## Gallus gallus RBM23, RNA binding motif protein 39 [E1BRU3]

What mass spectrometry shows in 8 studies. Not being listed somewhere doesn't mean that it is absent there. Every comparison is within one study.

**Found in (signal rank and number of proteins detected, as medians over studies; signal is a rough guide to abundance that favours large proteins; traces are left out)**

• chondrogenic micromass culture — #590 of 5900 (1 study)
• DT40 cells — #540 of 4100 (1 study)
• bursa of Fabricius (Gallus gallus with Reticuloendotheliosis virus) — #1000 of 5600 (1 study)
• midbrain — #1100 of 5800 (1 study)
• brain — #1700 of 6300 (1 study)
• liver — #1700 of 5300 (1 study)
• embryonic fibroblasts — #1400 of 2300 (1 study)

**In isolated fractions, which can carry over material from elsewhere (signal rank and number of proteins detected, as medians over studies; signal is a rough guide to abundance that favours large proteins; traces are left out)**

• DT40 cells, chromatin — #200 of 4200 (1 study)

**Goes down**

• chondrogenic micromass cultures from chicken embryonic limb bud chondroprogenitor cells | day 15 vs day 1 of chondrogenic culture | 1.8-fold (n=3)
• chondrogenic micromass cultures from chicken embryonic limb bud chondroprogenitor cells | day 6 vs day 1 of chondrogenic culture | 1.6-fold (n=3)

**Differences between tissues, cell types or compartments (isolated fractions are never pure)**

• Gallus gallus embryo cells | migrasomes (collagen) vs cell body | 1.3-fold lower (n=3)
• Gallus gallus embryo cells | migrasomes (trypsin) vs cell body | 1.4-fold lower (n=2)